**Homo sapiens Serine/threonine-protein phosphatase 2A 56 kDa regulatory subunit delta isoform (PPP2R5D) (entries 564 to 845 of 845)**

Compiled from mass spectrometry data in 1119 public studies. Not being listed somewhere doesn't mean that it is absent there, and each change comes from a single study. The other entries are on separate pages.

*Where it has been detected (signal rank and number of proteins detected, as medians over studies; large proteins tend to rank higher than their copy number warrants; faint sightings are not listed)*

• OCI cells [no. 1800 of 2900 (1 study)]
• astrocytes [no. 2100 of 4000 (2 studies, 1000 to 3200)]
• AML cells [no. 2600 of 5700 (2 studies, 2100 to 3100)]
• cardiac organoids [no. 2500 of 5200 (2 studies, 2200 to 2700)]
• OPM-2 cells [no. 3100 of 8100 (1 study)]
• Huh7 cells (Homo sapiens with Severe acute respiratory syndrome coronavirus 2) [no. 2600 of 5900 (2 studies, 2200 to 3100)]
• A549-ACE2 cells (Homo sapiens with Severe acute respiratory syndrome coronavirus 2) [no. 2600 of 5700 (3 studies, 1900 to 2700)]
• HD-MB03 cells [no. 2300 of 4300 (2 studies, 2000 to 2500)]
• enteroids [no. 2700 of 6300 (1 study)]
• OMM2.3 cells [no. 2000 of 3300 (1 study)]
• SK-HEP-1 cells [no. 2100 of 3600 (1 study)]
• mature monocyte-derived dendritic cells [no. 2100 of 3800 (1 study)]
• A549-ACE2 cells (Homo sapiens with Severe acute respiratory syndrome-related coronavirus) [no. 2600 of 5700 (1 study)]
• stem cell-derived islets [no. 2400 of 4700 (1 study)]
• macrophages [no. 2100 of 3600 (2 studies, 2000 to 2200)]
• peripheral blood mononuclear cells [no. 2700 of 6100 (4 studies, 2100 to 2700)]
• right atrial appendage [no. 2200 of 3900 (1 study)]
• LS174T cells [no. 2400 of 4700 (2 studies, 1700 to 3100)]
• NT2-D1 cells [no. 2400 of 4800 (1 study)]
• DKFZ-BT40 cells [no. 2600 of 5600 (1 study)]
• intestinal organoid monolayers (Homo sapiens with microbial community) [no. 2800 of 6300 (1 study)]
• Huh7 cells [no. 3000 of 7400 (9 studies, middle half 2600 to 3200)]
• primary hepatocytes [no. 2600 of 5400 (2 studies, 2100 to 3000)]
• monocyte-derived mature dendritic cells (Homo sapiens with Human alphaherpesvirus 2) [no. 2200 of 3900 (1 study)]
• 143B cells [no. 2400 of 4500 (1 study)]
• imBMEP-A cells [no. 2100 of 3500 (1 study)]
• brain microvascular endothelial cells [no. 2600 of 5100 (4 studies, 2000 to 3000)]
• subcutaneous adipose tissue [no. 2500 of 4800 (2 studies, 1700 to 3300)]
• vertebra bone marrow [no. 2700 of 5400 (1 study)]
• A375R cells [no. 2700 of 5600 (1 study)]
• monocytes [no. 2300 of 3900 (1 study)]
• SK-MEL-2 cells [no. 2900 of 6600 (1 study)]
• pancreatic stroma [no. 2700 of 5300 (1 study)]
• skin-derived mast cells [no. 2300 of 4100 (1 study)]
• adipose-derived stem cells [no. 2000 of 3100 (1 study)]
• liver [no. 2500 of 4900 (13 studies, middle half 2000 to 2900)]
• heart [no. 2400 of 4300 (2 studies, 2100 to 2700)]
• peripheral blood leukocytes [no. 2300 of 4100 (1 study)]
• 3D bone model [no. 2100 of 3300 (1 study)]
• BxPC-3 cells [no. 2100 of 3300 (3 studies, 1600 to 2100)]
• temporal artery [no. 2400 of 4200 (1 study)]
• SK-N-SH cells [no. 2100 of 3300 (1 study)]
• limbal epithelial stem cells [no. 2300 of 4100 (1 study)]
• OKF6/TERT1 cells [no. 2400 of 4100 (1 study)]
• occipital artery [no. 2400 of 4200 (1 study)]
• pericytes [no. 3000 of 6500 (1 study)]
• craniopharyngioma [no. 2200 of 3600 (1 study)]
• CD8+ T cell clones [no. 2000 of 2800 (1 study)]
• kidney cortex [no. 2900 of 6200 (1 study)]
• pancreatic islets [no. 3100 of 6900 (1 study)]
• leukemic stem/progenitor cells [no. 3300 of 7800 (1 study)]
• neutrophils [no. 2000 of 2900 (3 studies, 1200 to 2800)]
• colon submucosa/wall [no. 2100 of 3000 (1 study)]
• Capan-2 cells [no. 2300 of 3700 (2 studies, 1600 to 2900)]
• ChiPS4 cells [no. 2300 of 3900 (1 study)]
• QH cells [no. 2200 of 3500 (1 study)]
• mobilized peripheral blood CD34+ cells [no. 3400 of 8300 (1 study)]
• H4 neuroglioma cells [no. 2200 of 3500 (1 study)]
• SK-N-SH cells (Homo sapiens with Japanese encephalitis virus) [no. 2100 of 3200 (1 study)]
• hepatocyte spheroids [no. 2300 of 3700 (1 study)]
• HPAF-II cells [no. 2300 of 3800 (2 studies, 1800 to 2900)]
• motor cortex [no. 2100 of 3000 (1 study)]
• 451Lu cells [no. 2400 of 4000 (1 study)]
• neuroepithelial stem cells [no. 2200 of 3200 (1 study)]
• C-28/I2 cells [no. 2400 of 3800 (1 study)]
• thyroid gland [no. 2500 of 4100 (2 studies, 2300 to 2600)]
• SK-N-SH cells (Homo sapiens with West Nile virus) [no. 2200 of 3200 (1 study)]
• pericytes (Homo sapiens with Severe acute respiratory syndrome coronavirus 2) [no. 3100 of 6500 (1 study)]
• peripheral blood AML blasts [no. 2900 of 5500 (1 study)]
• hepatocytes [no. 2500 of 4300 (6 studies, 2000 to 3500)]
• exocrine pancreas parenchyma [no. 3000 of 5900 (1 study)]
• pleura [no. 2900 of 5500 (1 study)]
• paraganglioma [no. 2300 of 3500 (1 study)]
• pelvis [no. 2900 of 5400 (1 study)]
• nasal epithelium ALI culture (Homo sapiens with Severe acute respiratory syndrome coronavirus 2) [no. 2600 of 4300 (1 study)]
• nasal epithelium ALI culture [no. 2600 of 4300 (1 study)]
• low-grade serous ovarian carcinoma cell lines [no. 2900 of 5500 (1 study)]
• pericytes (Homo sapiens with Human immunodeficiency virus 1 with Severe acute respiratory syndrome coronavirus 2) [no. 3200 of 6500 (1 study)]
• valve interstitial cells [no. 3400 of 7600 (1 study)]
• U1 cells (Homo sapiens with Human immunodeficiency virus 1) [no. 3200 of 6400 (1 study)]
• exocrine pancreas [no. 3200 of 6700 (1 study)]
• RH36 cells [no. 2600 of 4300 (1 study)]
• pancreas [no. 3100 of 6300 (2 studies, 2600 to 3700)]
• BeWo b30 cells [no. 2300 of 3300 (1 study)]
• pelvis bone marrow [no. 2900 of 5500 (1 study)]
• astrocytes (Homo sapiens with Severe acute respiratory syndrome coronavirus 2) [no. 3000 of 5600 (1 study)]
• urothelial tumoroids [no. 2500 of 3800 (1 study)]
• synovial membrane [no. 3400 of 7000 (1 study)]
• kidney [no. 2700 of 4500 (3 studies, 2000 to 2700)]
• esophagus [no. 3100 of 5900 (2 studies, 2900 to 3300)]
• bone marrow plasma cells [no. 2900 of 4900 (2 studies, 2600 to 3100)]
• colorectal adenoma [no. 2900 of 5200 (2 studies, 2900 to 3000)]
• colon [no. 2700 of 4400 (5 studies, 1600 to 3300)]
• anterior lens capsule [no. 3000 of 5500 (1 study)]
• EA.hy926 cells [no. 3700 of 7900 (2 studies, 3500 to 3800)]
• acute myeloid leukemia cells [no. 2800 of 4300 (1 study)]
• Huh7 cells (Homo sapiens with MERS coronavirus) [no. 3500 of 6900 (1 study)]
• liver metastasis [no. 3600 of 7000 (1 study)]
• HFFF2 cells (Homo sapiens with Human betaherpesvirus 5) [no. 3600 of 6800 (1 study)]
• CD34+ bone marrow cells [no. 2800 of 4100 (1 study)]
• MUTZ-3 cells [no. 2800 of 4200 (1 study)]
• astrocytes (Homo sapiens with Human immunodeficiency virus 1 with Severe acute respiratory syndrome coronavirus 2) [no. 3200 of 5600 (1 study)]
• vertebra [no. 3300 of 5700 (1 study)]
• HEK293T cells (Homo sapiens with Severe acute respiratory syndrome coronavirus 2) [no. 3200 of 5200 (1 study)]
• Huh7 xenograft tumor (Homo sapiens with Mus musculus) [no. 2900 of 4400 (1 study)]
• skull [no. 3200 of 5100 (1 study)]
• blood neutrophils [no. 3100 of 4700 (2 studies, 2900 to 3200)]
• Huh7 cells (Homo sapiens with SARS coronavirus) [no. 3700 of 6500 (1 study)]
• bronchoalveolar lavage fluid [no. 3100 of 4600 (1 study)]
• blastocyst [no. 3700 of 5800 (1 study)]
• proximal tubular epithelial cells [no. 3900 of 6400 (1 study)]
• liver spheroids [no. 3900 of 5900 (1 study)]
• SEM cells [no. 4500 of 8100 (1 study)]
• choroid plexus organoids [no. 4300 of 6300 (1 study)]
• N/TERT-1 keratinocytes [no. 4500 of 6900 (1 study)]
• OV231 cells [no. 4700 of 7200 (1 study)]

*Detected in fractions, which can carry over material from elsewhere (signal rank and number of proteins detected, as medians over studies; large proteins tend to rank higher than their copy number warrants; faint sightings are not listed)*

• fetal cortex cerebroids, insoluble extracellular matrix fraction [no. 260 of 2500 (1 study)]
• MDA-MB-231 cells, nucleus [no. 540 of 4600 (1 study)]
• C91/PL cells, virions (Homo sapiens with Human T-lymphotropic virus 1) [no. 380 of 2100 (1 study)]
• fibroblasts, cytosol (Homo sapiens with Murine respirovirus) [no. 680 of 5900 (1 study)]
• spinal cord, synaptoneurosomes [no. 660 of 5500 (1 study)]
• fibroblasts, cytosol [no. 700 of 6100 (1 study)]
• MDA-MB-231 cells, sheddome supernatant [no. 420 of 2100 (1 study)]
• MDA-MB-231 cells, cytosol [no. 710 of 4200 (1 study)]
• cerebral cortex, synaptoneurosomes [no. 820 of 5400 (1 study)]
• iPSC-derived cortical neurons, insoluble fraction [no. 640 of 3200 (1 study)]
• HEK293 cells, cytosol [no. 700 of 3500 (1 study)]
• brain white matter, myelin [no. 850 of 4600 (1 study)]
• angular gyrus, sarkosyl-insoluble fraction [no. 1100 of 7500 (1 study)]
• brain, sarkosyl-insoluble fraction [no. 660 of 2500 (1 study)]
• lung cancer cell lines, culture medium [no. 880 of 4100 (1 study)]
• angular gyrus, Sarkosyl-soluble fraction [no. 890 of 4000 (1 study)]
• HEK293F cells, cytoplasm [no. 1100 of 5700 (1 study)]
• HEK293F cells, cytosol [no. 810 of 2900 (1 study)]
• IMR-90 cells, insoluble fraction [no. 1300 of 7300 (1 study)]
• HEK293 cells, polysome fractions 9-10 [no. 840 of 2900 (1 study)]
• iPSC-derived motor neurons, synaptosomes [no. 930 of 3300 (1 study)]
• HBEC34-KT cells, culture medium [no. 1100 of 5000 (1 study)]
• naive pluripotent stem cells, chromatin [no. 1200 of 5600 (1 study)]
• cerebral cortex, microvessels [no. 1300 of 6100 (1 study)]
• virions (Zaire ebolavirus with Homo sapiens) [no. 960 of 3300 (1 study)]
• pancreatic cancer cell lines, cell surface [no. 990 of 3600 (1 study)]
• LAPC-4 cells, extracellular vesicles [no. 1300 of 5600 (1 study)]
• Jurkat cells, extracellular vesicles [no. 1100 of 4100 (2 studies)]
• RPE1 cells, chromatin [no. 1200 of 4600 (1 study)]
• cancer-associated fibroblasts, culture medium [no. 1100 of 4100 (1 study)]
• LNCaP cells, extracellular vesicles [no. 1100 of 3800 (1 study)]
• engineered vascular tissue, soluble extract [no. 1600 of 8100 (1 study)]
• colorectal cancer cell lines, culture medium [no. 1200 of 4100 (1 study)]
• pancreatic cancer cell lines, culture medium [no. 1200 of 4100 (1 study)]
• engineered vascular tissue, ECM-enriched extract (guanidine) [no. 2300 of 7800 (1 study)]

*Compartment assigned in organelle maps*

• cytosol [U2OS cells, Flp-In 293 cells, HEK293 cells, SGBS adipocytes, SGBS preadipocytes, iPSC-CMs, CFBE41o- cells, A549 cells]

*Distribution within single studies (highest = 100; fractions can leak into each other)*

• thyroid cancer cells 100, biliary tract cancer cell lines 90, stomach cancer cell lines 65, breast cancer cell lines 65, down to upper aerodigestive tract cancer cell lines 40
• HCC1569 cells 100, MCF7 cells 79, HCC1937 cells 79, BT-549 cells 75, down to SK-BR-3 cells 57
• MDA-MB-231 cells 100, HCC1937 cells 73, MDA-MB-468 cells 69, BT-549 cells 65, down to SUM185PE cells 48
• RS4;11 cells 100, EOL-1 cells 93, MM6 cells 92, UT-7 cells 84, down to HL-60 cells 37
• SH-4 cells 100, SK-MEL-1 cells 95, RPMI-7951 cells 77, G-361 cells 56, down to SK-MEL-3 cells 39
• COR-L24 cells 100, TT cells 73, SU.86.86 cells 46, KYSE-270 cells 42
• adipocytes 100, stromal vascular fraction 47, white adipose tissue 41
• SNU-387 cells 100, HLE cells 71, HLF cells 70, HepG2 cells 55, down to Huh7 cells 26
• A431 cells 100, Jurkat cells 73, NCI-H2030 cells 65, NCI-H1975 cells 65, down to SK-MEL-147 cells 29
• AsPC-1 cells 100, HPAC cells 79, Panc 10.05 cells 79, SW1990 cells 74, down to PANC-1 cells 53
• SNU-387 cells 100, HLE cells 72, HLF cells 71, HepG2 cells 56, down to Huh7 cells 26
• NCI-H23 cells culture medium 100, NCI-H1975 cells culture medium 50, NCI-H1437 cells culture medium 45
• CaOV3 cells 100, SK-OV-3 cells 100, OVSAHO cells 66, IGROV1 cells 62, down to NIH:OVCAR-3 cells 40
• fractions of neural stem cells: cytosol 100, whole 95, nucleus 36
• MDA-MB-231 cells 100, BT-549 cells 48, MCF10A cells 23
• fractions of HEK293T cells: whole 100, microsomes 80, REEP5-positive ER membrane vesicles 47

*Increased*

• triple-negative breast tumor vs matched adjacent non-tumor tissue — surgically resected breast tissue from patients with triple-negative breast cancer — 2.1x (n=9)
• BT-549 triple-negative breast cancer cells vs non-tumorigenic MCF-10A cells — human BT-549 breast cancer cells vs human MCF-10A breast epithelial cells — 2.1x (n=9)
• SARS-CoV-2 infection (24 h) vs mock — human Calu-3 cells — 1.5x (n=3)
• 96 h after BCR stimulation vs before stimulation — primary chronic lymphocytic leukemia B cells from peripheral blood of patients, cultured ex vivo — 1.6x (n=6)
• cortical organoids (IDMA medium) vs undifferentiated iPSCs — 10-week cortical organoids differentiated from human induced pluripotent stem cells vs human induced pluripotent stem cells (UCLiOO017-A-1 line) — 1.7x (n=3)
• neoplastic parenchyma vs histologically healthy acinar parenchyma — microdissected parenchymal regions of pancreas from pancreatic ductal adenocarcinoma patients — 1.7x (n=9)
• heat shock vs control — crude chromatin fraction of human HEK293 cells — 2.7x (n=3)
• heat shock followed by recovery vs control — crude chromatin fraction of human HEK293 cells — 2.2x (n=3)
• MLN4924 vs DMSO in complete medium — human HEK293T cells — 1.5x (n=4)
• venetoclax-azacitidine resistant subline vs parental — human HL-60 acute myeloid leukemia cells — 1.6x (n=4)
• induced hepatocytes vs iPSCs, both control — induced hepatocytes differentiated from human iPSCs in culture vs human induced pluripotent stem cells — 1.6x (n=5)
• day 8 vs day 0 of neuronal differentiation — H9 human embryonic stem cells differentiating into induced neurons by NGN2 induction — 1.4x (n=2)
• day 10 vs day 0 of neuronal differentiation — H9 human embryonic stem cells differentiating into induced neurons by NGN2 induction — 1.4x (n=2)
• day 12 vs day 0 of neuronal differentiation — H9 human embryonic stem cells differentiating into induced neurons by NGN2 induction — 1.5x (n=2)
• day 40 neurons vs undifferentiated iPSCs — human iPSC-derived NGN2-induced glial-free excitatory neurons (igNeurons) differentiated from iPSCs — 2x (n=3)
• day 7 of neuronal induction vs undifferentiated iPSCs — human iPSC-derived cells carrying doxycycline-inducible NGN2, cultured feeder-free — 1.6x (n=3)
• day 14 of neuronal induction vs undifferentiated iPSCs — human iPSC-derived cells carrying doxycycline-inducible NGN2, cultured feeder-free — 1.8x (n=3)
• day 10 of neuronal differentiation vs undifferentiated iPSCs — human KOLF2.1J iPSCs differentiated into neurons in culture — 1.8x (n=5)
• day 14 of neuronal differentiation vs undifferentiated iPSCs — human KOLF2.1J iPSCs differentiated into neurons in culture — 2.1x (n=5)
• day 21 of neuronal differentiation vs undifferentiated iPSCs — human KOLF2.1J iPSCs differentiated into neurons in culture — 2.1x (n=5)
• day 28 of neuronal differentiation vs undifferentiated iPSCs — human KOLF2.1J iPSCs differentiated into neurons in culture — 2.4x (n=5)
• day 3 vs day 0 of doxycycline-induced NGN3 differentiation — human NGN3-inducible iPSC-derived neurons (NGN3m line) differentiated in culture — 1.8x (n=3)
• hepatocellular carcinoma tumor vs adjacent non-tumor tissue — liver tissue from patients with hepatocellular carcinoma — 1.6x (n=124)
• lymphocyte-rich hepatocellular carcinoma vs adjacent normal tissue — formalin-fixed paraffin-embedded liver tissue from patients with hepatocellular carcinoma — 2.1x (n=13)
• MALAT1 knockdown vs negative control — human LM3 hepatocellular carcinoma cells — 1.5x (n=3)
• day 15 of differentiation vs day 0, wild type — human LUHMES cells differentiated towards neurons in culture — 2.1x (n=3)
• MDA-MB-231 triple-negative breast cancer cells vs non-tumorigenic MCF-10A cells — human MDA-MB-231 breast cancer cells vs human MCF-10A breast epithelial cells — 4.2x (n=9)
• CAF-induced MDSC vs immature dendritic cells — monocyte-derived myeloid cells from healthy human blood donors — 1.8x (n=3)
• day 8 vs day 0 of neuronal induction, 2D culture — human ReNcell neural stem cells differentiated into neurons — 1.3x (n=2)
• day 18 vs day 0 of neuronal induction, 2D culture — human ReNcell neural stem cells differentiated into neurons — 1.3x (n=2)
• periprosthetic joint infection vs non-infectious arthroplasty failure — sonicate fluid from arthroplasty components removed at revision surgery from people — 1.5x (n=24)
• H2O2 (5 min) vs untreated — chromatin fraction of human U2OS cells — 1.9x (n=4)
• H2O2 (20 min) vs untreated — chromatin fraction of human U2OS cells — 1.7x (n=4)
• H2O2 (60 min) vs untreated — chromatin fraction of human U2OS cells — 1.9x (n=4)

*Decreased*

• gemcitabine (20 nM, 24 h) vs untreated — human A375 melanoma cells — 1.7x (n=3)
• term vs second trimester gestation — extracellular vesicles isolated from human amniotic fluid — 2.2x (n=6)
• c9+FTLD-TDP vs healthy control — brain tissue from human donors — 2.4x (n=10)
• tazemetostat vs DMSO, wild-type HIV-1 infection — human CD4+ T cells infected in vitro with wild-type HIV-1 — 1.7x (n=6)
• 60 days of differentiation vs undifferentiated stem cells — human neocortex-derived neuroepithelial stem cell cultures — 2.4x (n=3)
• 120 days of differentiation vs undifferentiated stem cells — human neocortex-derived neuroepithelial stem cell cultures — 2.2x (n=2)
• cerebral amyloid angiopathy vs non-demented controls (Braak 0-3) — frontal cortex tissue homogenates from human donors — 1.7x (n=5)
• dTAG13 vs DMSO — human HEK293 cells with dTAG knock-in of PPP2CA — 2.1x (n=3)
• MG132 vs DMSO in cysteine-free medium — human HEK293T cells — 1.5x (n=4)
• HCMV infection (48 h) vs mock, in wild-type cells — human HFF-1 foreskin fibroblasts — 1.6x (n=4)
• HCMV infection (72 h) vs mock, in wild-type cells — human HFF-1 foreskin fibroblasts — 1.5x (n=4)
• HCMV infection (72 h) vs mock, in ZAP knockout cells — human HFF-1 foreskin fibroblasts — 1.5x (n=4)
• JC polyomavirus infection (day 21) vs mock infection — small extracellular vesicles from the supernatant of human iPSC-derived astrocytes — 1.9x (n=4)
• JC polyomavirus infection (day 28) vs mock infection — small extracellular vesicles from the supernatant of human iPSC-derived astrocytes — 1.9x (n=4)
• day 7 of differentiation vs day 0 iPSCs — human Ff-I01 iPSCs differentiated into hepatocyte-like cells in 2D culture — 1.3x (n=3)
• day 13 of differentiation vs day 0 iPSCs — human Ff-I01 iPSCs differentiated into hepatocyte-like cells in 2D culture — 1.5x (n=3)
• day 17 of differentiation vs day 0 iPSCs — human Ff-I01 iPSCs differentiated into hepatocyte-like cells in 2D culture — 2.9x (n=2)
• day 21 of differentiation vs day 0 iPSCs — human Ff-I01 iPSCs differentiated into hepatocyte-like cells in 2D culture — 1.9x (n=3)
• chronic BRAF-inhibitor resistant vs parental, both DMSO-treated — human K029A melanoma cells — 1.6x (n=3)
• PMA vs untreated, in SNORD91A-inactivated cells — human K562 cells with SNORD91A gene inactivated — 1.5x (n=4)
• differentiation day 4 (96 h) vs proliferating myoblasts (day -1) — immortalized human KM155C25 skeletal muscle satellite cells — 1.3x (n=3)
• co-culture with neural progenitor cells vs spheroids alone — human MCF-7 breast cancer cells FACS-sorted from 3D spheroids — 1.4x (n=4)
• 500 nM brequinar (7 days) vs DMSO — human PaTu-8902 pancreatic cancer cells — 1.3x (n=3)
• 10 µM TBBPA vs DMSO (8 days) — in vitro differentiated human SGBS adipocytes — 1.5x (n=4)

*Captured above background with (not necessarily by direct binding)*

• METTL3-BirA* (C-terminal) pull-down vs NLS-BirA* — streptavidin BioID pull-downs from human HEK293 T-REx Flp-In cells — 2.4x (n=4)
• BirA-RAD18 vs BirA control, both UV-exposed with biotin — streptavidin pull-downs from human HEK-293 cells expressing AP-ubiquitin and BirA constructs — 2.2x (n=3)
• TurboID-RNF10 (24 h) pull-down vs TurboID-eGFP (6 h induction) pull-down — streptavidin pull-downs of biotinylated proteins from human HEK293 Flp-In cells expressing TurboID-RNF10 vs streptavidin pull-downs of biotinylated proteins from human HEK293 Flp-In cells expressing TurboID-eGFP — 3.1x (n=3)
• FLAG-GFP PPP2R1A pull-down vs FLAG-GFP alone — FLAG-GFP tandem affinity purifications from human MCF10A cells — quantified only in MCF10A PPP2R1A (n=3)
• WSC tandem affinity purification vs control purification — FLAG-PC tandem affinity purifications from human MCF10A cells expressing FLAG-GFP PPP2R1A — quantified only in WSC purification (n=2)
• Flag-UBL3 pull-down vs Flag-UBL3 C113/114A mutant pull-down — anti-FLAG pull-downs from human MDA-MB-231 cells — quantified only in Flag-UBL3 (n=3)
• FLAG-GFP PPP2R1A pull-down vs FLAG-GFP alone — FLAG-GFP tandem affinity purifications from human MDA-MB-231 cells — quantified only in MDA PPP2R1A (n=3)

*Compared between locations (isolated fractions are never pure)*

• primary adipocytes vs stromal vascular fraction — Homo sapiens — 2.1x higher (n=7)
• density fraction 4 (endo-lysosomal-enriched EVs) vs fraction 1 (plasma membrane-enriched EVs) — extracellular vesicles isolated by density gradient from postmortem brain tissue of individuals with Alzheimer's disease — 5.2x higher (n=8)
• nucleus vs cytosol, resting cells — Homo sapiens CD4+ T cells — 2.9x lower (n=3)
• membrane/organelle fraction vs cytosol, resting cells — Homo sapiens CD4+ T cells — 2.7x lower (n=3)
• isolated cerebral vessels vs bulk cortical tissue — cortical brain tissue of healthy adult humans — 4.5x lower (n=4)
• nucleus vs cytoplasm in mock-infected cells — Homo sapiens cultured cells — 2.9x lower (n=4)
• nuclear vs cytoplasmic fraction, mock-infected — Homo sapiens foreskin fibroblasts — 3.9x lower (n=3)
• nuclear fraction vs cytoplasmic fraction — Homo sapiens HEK293F cells — 2.2x lower (n=4)
• microsomes vs cell lysate — human HEK293T cells expressing cleavable epitope-tagged REEP5 — 1.3x lower (n=3)
• HT-29 cells vs iPSCs — Homo sapiens — 1.4x higher (n=3)
• neurites vs somata, wild-type ZNF804A — Homo sapiens iPSC-derived cortical neurons — 1.8x higher (n=5)
• KURAMOCHI vs CAOV3 cells — Homo sapiens — 1.6x lower (n=6)
• liver sinusoidal endothelial cells vs hepatocytes — Homo sapiens — 2.3x higher (n=3)
• nucleus vs whole cell input — human neural stem cells — 2.4x lower (n=4)
• nucleus vs cytosol — human neural stem cells — 2.8x lower (n=4)
• PC3 vs 22RV1 cells, both vehicle controls in full medium — Homo sapiens — 2.8x higher (n=2)
• extracellular vesicles vs whole cell lysate — Homo sapiens trophectoderm stem cells — 1.6x higher (n=6)

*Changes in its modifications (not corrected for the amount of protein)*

• K82 acetylation (Q14738): MS-275 (3 µM, 24 h) vs untreated — human HAP1 cells — 1.4x higher (n=3)
• S573 phosphorylation (Q14738): 10% serum (10 min) vs untreated — human HaCaT cells — 3.9x higher (n=4)
• S573 phosphorylation (Q14738): advanced heart failure vs non-failing control — left ventricle myocardium of adult humans — 2.6x lower (n=8)
• S573 phosphorylation (Q14738): glucagon vs vehicle — human hepatocellular carcinoma cells, phosphopeptide-enriched — 4.1x higher (n=4)
• S573 phosphorylation (Q14738): activation for 18 h vs unstimulated — human Jurkat T cells — 1.6x higher (n=3)
• S573 phosphorylation (Q14738): 10% serum (10 min) vs untreated — human MIA PaCa-2 cells — 1.7x higher (n=4)
• S573 phosphorylation (Q14738): 10% serum (10 min) vs untreated — human ML-1 cells — 1.7x higher (n=4)
• S573 phosphorylation (Q14738): vvDD-IL2 vaccinia virus infection vs mock — human PANC-1 pancreatic carcinoma cells — 1.5x lower (n=4)
• S573 phosphorylation (Q14738): okadaic acid vs untreated — human retinal pigment epithelial cells — 1.4x higher (n=3)
• S573 phosphorylation (Q14738): DYRK1B-SFB overexpression (doxycycline, 36 h) vs DYRK1B control line — human RPE1 epithelial cells — 2.1x higher (n=2)
• S573 phosphorylation (Q14738): 2 µM rosiglitazone vs solvent control — differentiated human SGBS adipocytes at day 12 — 2.1x higher (n=4)
• S573 phosphorylation (Q14738): 4 days vs 0 min of differentiation — human pluripotent stem cells differentiating into cerebral organoids — 1.6x higher (n=4)
• S573 phosphorylation (Q14738): 8 days vs 0 min of differentiation — human pluripotent stem cells differentiating into cerebral organoids — 1.7x higher (n=4)
• S573 phosphorylation (Q14738): DYRK1A knockdown (doxycycline 72 h) vs same cells without doxycycline — human U251 glioblastoma cells carrying doxycycline-inducible shRNA — 2.4x lower (n=4)
• S75 phosphorylation (Q14738): 30 min anti-IgM stimulation vs unstimulated, both with DMSO solvent — human BL-2 Burkitt lymphoma cells — 1.5x lower (n=2)
• S88 phosphorylation (Q14738): monkeypox virus infection (12 h) vs mock — human foreskin fibroblast HFF-1 cells — 2.1x higher (n=5)
• S88 phosphorylation (Q14738): monkeypox virus infection (24 h) vs mock — human foreskin fibroblast HFF-1 cells — 1.5x higher (n=5)
• S88 phosphorylation (Q14738): USP7 inhibitor (2 h) vs untreated — human retinal pigment epithelial cells — 2x higher (n=3)
• S88 phosphorylation (Q14738): USP7 inhibitor (4 h) vs untreated — human retinal pigment epithelial cells — 1.8x higher (n=2)
• S88 phosphorylation (Q14738): okadaic acid vs untreated — human retinal pigment epithelial cells — 2.6x higher (n=3)
• S88 and/or S89 phosphorylation (Q14738): CT45 siRNA vs control siRNA, untreated — human 59M ovarian cancer cells — 3.4x higher (n=4)
• S89 phosphorylation (Q14738): USP7 inhibitor (2 h) vs untreated — human retinal pigment epithelial cells — 1.9x higher (n=3)
• S89 phosphorylation (Q14738): USP7 inhibitor (4 h) vs untreated — human retinal pigment epithelial cells — 1.8x higher (n=2)
• S89 phosphorylation (Q14738): okadaic acid vs untreated — human retinal pigment epithelial cells — 2.4x higher (n=3)
• S89 and/or S90 phosphorylation (Q14738): monkeypox virus infection (12 h) vs mock — human foreskin fibroblast HFF-1 cells — 1.6x higher (n=5)
• S89 and/or S90 phosphorylation (Q14738): monkeypox virus infection (24 h) vs mock — human foreskin fibroblast HFF-1 cells — 1.5x higher (n=5)
• T63 phosphorylation (Q14738): 10% serum (10 min) vs untreated — human HaCaT cells — 13x higher (n=4)
• T63 phosphorylation (Q14738): 10% serum (10 min) vs untreated — human ML-1 cells — 2.6x higher (n=4)
• T63 phosphorylation (Q14738): DYRK1B-SFB overexpression (doxycycline, 36 h) vs DYRK1B control line — human RPE1 epithelial cells — 1.9x higher (n=2)
• Y580 phosphotyrosine (Q14738): BTK L528W vs wild-type BTK, both DMSO-treated — human TMD8 lymphoma cells expressing BTK — 1.6x lower (n=2)
• Y580 phosphotyrosine (Q14738): pirtobrutinib vs DMSO in wild-type BTK cells — human TMD8 lymphoma cells expressing BTK — 1.8x lower (n=2)
• Y580 phosphotyrosine (Q14738): pirtobrutinib vs DMSO in BTK L528W cells — human TMD8 lymphoma cells expressing BTK — 1.8x lower (n=3)